# Psmb10, Proteasome subunit beta type-10, Rattus norvegicus [Q4KM35]

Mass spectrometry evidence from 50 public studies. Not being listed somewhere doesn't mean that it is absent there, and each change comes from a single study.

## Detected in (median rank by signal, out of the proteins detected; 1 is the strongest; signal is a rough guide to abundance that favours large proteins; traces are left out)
  thymus  #340 of 3800 (1 study)
  NR8383 macrophages  #240 of 1300 (1 study)
  NR8383 cells  #440 of 3700 (2 studies, 220 to 660)
  spleen  #400 of 2600 (1 study)
  intestinal fluid  #240 of 480 (1 study)
  lung  #840 of 5100 (3 studies, 570 to 880)
  cultured neuronal cells  #1400 of 6300 (1 study)
  PC12 cells  #1100 of 2900 (2 studies)
  skeletal muscle  #1200 of 3400 (1 study)
  C6 cells  #770 of 1300 (1 study)
  submandibular gland  #1500 of 4700 (1 study)
  liver  #1200 of 3100 (12 studies, middle half 870 to 1400)
  glomerulus  #1800 of 6200 (1 study)
  kidney  #2000 of 7300 (3 studies, 1500 to 3400)
  cochlea  #1200 of 2000 (1 study)
  astrocytes  #1600 of 3700 (1 study)
  testis  #1700 of 3100 (3 studies, 1600 to 1800)
  Sertoli cells  #2000 of 4400 (1 study)
  prostate  #2000 of 3900 (1 study)
  cerebral cortex  #2100 of 3900 (1 study)
  heart left ventricle  #2000 of 3400 (3 studies, 1900 to 2100)
  right atrium  #2700 of 5700 (1 study)
  right ventricle  #2600 of 5300 (1 study)
  left atrium  #2700 of 5600 (1 study)
  left ventricle  #2600 of 5400 (1 study)
  INS-1 832/13 cells  #2200 of 3200 (1 study)
  neurointermediate lobe of pituitary  #3300 of 7400 (2 studies, 2800 to 3800)
  heart  #2700 of 4600 (5 studies, 1800 to 3400)
  trigeminal ganglion  #2800 of 4800 (1 study)
  atrial cardiomyocytes  #2900 of 4400 (1 study)
  kidney tubules  #3700 of 5900 (1 study)
  hippocampus  #5400 of 8900 (2 studies, 5200 to 5700)
  INS-1E cells  #6700 of 10000 (1 study)

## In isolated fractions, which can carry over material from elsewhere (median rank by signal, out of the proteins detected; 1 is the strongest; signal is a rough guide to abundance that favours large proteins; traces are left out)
  liver, microsomes  #380 of 5400 (1 study)

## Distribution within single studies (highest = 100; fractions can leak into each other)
  spleen 100, lung 40, liver 18, testis 12, down to kidney 6
  lung 100, skeletal muscle 36, kidney 36, testis 30

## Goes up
  MCAO with 7 days reperfusion vs sham [right cerebral cortex of adult rats]: 1.8x (n=4)
  MCAO with 14 days reperfusion vs sham [right cerebral cortex of adult rats]: 1.9x (n=4)
  NHE6 knockout vs wild type [hippocampus of young (1.5-month-old) male rats]: 1.6x (n=7)
  NHE6 knockout vs wild type [hippocampus of 8.5-month-old male rats]: 2.7x (n=7)
  7-day myotubes vs undifferentiated myoblasts [membrane-enriched fraction of rat L6 myoblast cell line differentiated into myotubes]: 1.4x (n=3)
  ATG5 knockout vs wild type [rat PC12 cells (total cell lysate)]: 2.3x (n=3)

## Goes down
  angiotumoroid (tumor cells plus microvascular fragments) vs microvascular fragment spheroid [angiotumoroids of primary rat breast tumor cells co-cultured with adipose-derived microvascular fragments in low-attachment culture vs spheroids of rat adipose-derived microvascular fragments grown in low-attachment culture]: 1.8x (n=4)
  ZSF1 obese HFpEF vs WKY control [liver of rats]: 1.6x (n=5)

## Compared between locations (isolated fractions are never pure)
  brain vs liver [Rattus norvegicus]: quantified only in liver (n=3)
  defect callus with scaffold vs contralateral bone, diabetic rats, 21 days [femoral bone tissue of rats]: 1.3x lower (n=4)
  kidney vs lung [Rattus norvegicus]: 6.1x lower (n=8, technical repeats)
  tubules vs glomeruli, after ex vivo perifusion [Rattus norvegicus]: 5.3x lower (n=3)
  lung vs kidney [Rattus norvegicus]: 2.6x higher (n=4)
  testis vs liver, both fresh frozen [Rattus norvegicus]: 3.9x lower (n=4)